# Tfr2 Transferrin receptor protein 2 in Rattus norvegicus [B2GUY2]

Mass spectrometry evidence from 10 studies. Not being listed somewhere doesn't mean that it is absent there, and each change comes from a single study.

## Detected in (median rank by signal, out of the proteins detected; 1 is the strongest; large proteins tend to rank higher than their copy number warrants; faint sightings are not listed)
- liver [no. 1500 of 3500 (9 studies, middle half 1300 to 1700)]

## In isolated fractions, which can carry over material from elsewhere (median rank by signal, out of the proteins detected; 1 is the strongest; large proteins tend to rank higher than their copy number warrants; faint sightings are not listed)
- liver, microsomes [no. 840 of 5400 (1 study)]

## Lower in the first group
- pregnancy (day 18 of gestation) vs non-pregnant — liver of adult female Wistar rats — 1.8× (n=7)

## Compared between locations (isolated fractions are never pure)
- testis vs liver, both fresh frozen — Rattus norvegicus — 8.9× lower (n=4)